**exo1 Exonuclease 1, Xenopus laevis [Q9W6K2]**

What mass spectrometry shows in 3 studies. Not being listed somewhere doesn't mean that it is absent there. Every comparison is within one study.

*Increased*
- UV-C irradiated DNA vs untreated DNA — sperm chromatin re-isolated from Xenopus laevis egg extract — 15× (n=4)
- UV-C (2000 J/m2) treated vs untreated sperm chromatin, both in mock-depleted extract — chromatin-bound proteins from sperm chromatin incubated in Xenopus laevis egg extract — 28× (n=4)

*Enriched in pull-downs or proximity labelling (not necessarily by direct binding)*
- DNA beads vs control — DNA-bead pull-downs from Xenopus laevis egg extract — 2× (n=4)